Title: SQSTM1/p62 co-immunoprecipitation versus control IgG in tetrasomy 5 human HCT116 cells

These HCT116 colon carcinoma cells carry two extra copies of chromosome 5, introduced by microcell-mediated chromosome transfer. The resulting protein imbalance strains proteostasis and promotes cytosolic p62 bodies. p62 was immunoprecipitated from vehicle (DMSO)-treated cells and compared with a non-specific mouse IgG pull-down.

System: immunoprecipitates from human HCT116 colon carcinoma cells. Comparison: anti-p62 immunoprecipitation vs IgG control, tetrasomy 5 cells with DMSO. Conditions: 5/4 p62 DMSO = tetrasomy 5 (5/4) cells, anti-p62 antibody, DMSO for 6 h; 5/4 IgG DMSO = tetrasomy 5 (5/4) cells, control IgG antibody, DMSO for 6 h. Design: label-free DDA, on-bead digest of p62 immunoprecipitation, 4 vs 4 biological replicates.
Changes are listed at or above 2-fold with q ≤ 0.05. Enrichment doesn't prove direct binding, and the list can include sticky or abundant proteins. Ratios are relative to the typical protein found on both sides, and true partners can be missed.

Of 456 proteins compared, 39 were enriched.

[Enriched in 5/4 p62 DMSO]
SQSTM1 (Sequestosome-1): 1300×, 4/4 agree; NIPSNAP2 (Protein NipSnap homolog 2): 77×, 4/4 agree; GAPDH (Glyceraldehyde-3-phosphate dehydrogenase): 4.9×, 4/4 agree; GPC1 (Glypican-1): 4.7×, 4/4 agree; ALDOA (Fructose-bisphosphate aldolase A): 3.6×, 4/4 agree; UQCRC2 (Cytochrome b-c1 complex subunit 2, mitochondrial): 3.3×, 4/4 agree; RPS27A (Ubiquitin-ribosomal protein eS31 fusion protein): 3.1×, 4/4 agree; IMMT (MICOS complex subunit MIC60): 2.9×, 4/4 agree; HADHA (Trifunctional enzyme subunit alpha, mitochondrial): 2.9×, 4/4 agree; HADHB (Trifunctional enzyme subunit beta, mitochondrial): 2.9×, 4/4 agree; RPS29 (Small ribosomal subunit protein uS14): 2.9×, 3/3 agree; OGT (UDP-N-acetylglucosamine--peptide N-acetylglucosaminyltransferase 110 kDa subunit): 2.7×, 4/4 agree; SLC25A6 (ADP/ATP translocase 3): 2.7×, 4/4 agree; POLDIP3 (Polymerase delta-interacting protein 3): 2.7×, 4/4 agree; CHCHD3 (MICOS complex subunit MIC19): 2.6×, 4/4 agree; FAM133B/FAM133A (Protein FAM133B): 2.5×, 3/3 agree.
SFXN1 (Sideroflexin-1): 2.4×, 4/4 agree; ZC2HC1A (Zinc finger C2HC domain-containing protein 1A): 2.3×, 4/4 agree; SLC2A1 (Solute carrier family 2, facilitated glucose transporter member 1): 2.2×, 3/3 agree; DHCR7 (7-dehydrocholesterol reductase): 2.2×, 3/3 agree; SLC25A5 (ADP/ATP translocase 2): 2.1×, 4/4 agree; NDUFA7 (NADH dehydrogenase [ubiquinone] 1 alpha subcomplex subunit 7): 2.1×, 4/4 agree; PHB2 (Prohibitin-2): 2.1×, 4/4 agree; TUBA1B (Tubulin alpha-1B chain): 2×, 4/4 agree.

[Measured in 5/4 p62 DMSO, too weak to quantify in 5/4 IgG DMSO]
TRIM21 (E3 ubiquitin-protein ligase TRIM21): 4/4 replicates; TMEM160 (Transmembrane protein 160): 4/4 replicates; SLC25A10 (Mitochondrial dicarboxylate carrier): 4/4 replicates; CD44 (CD44 antigen): 4/4 replicates; MRPL15 (Large ribosomal subunit protein uL15m): 4/4 replicates; MRPL58 (Large ribosomal subunit protein mL62): 4/4 replicates; TUBB4A (Tubulin beta-4A chain): 4/4 replicates; MRPL22 (Large ribosomal subunit protein uL22m): 4/4 replicates; MRPS18A (Large ribosomal subunit protein mL66): 4/4 replicates; ITGA3 (Integrin alpha-3): 4/4 replicates; ATP5PD (ATP synthase peripheral stalk subunit d, mitochondrial): 4/4 replicates; PHLDB1 (Pleckstrin homology-like domain family B member 1): 4/4 replicates; ALDH1A3 (Retinaldehyde dehydrogenase 3): 4/4 replicates; TMCO1 (Calcium load-activated calcium channel): 4/4 replicates; MVP (Major vault protein): 4/4 replicates.

Inner mitochondrial membrane proteins are prominent among the enrichments: UQCRC2, the MICOS subunits IMMT and CHCHD3, the ADP/ATP translocases SLC25A5 and SLC25A6, PHB2 and NDUFA7. Several mitoribosomal proteins were detected only with the p62 antibody. NIPSNAP2 shows a very strong enrichment.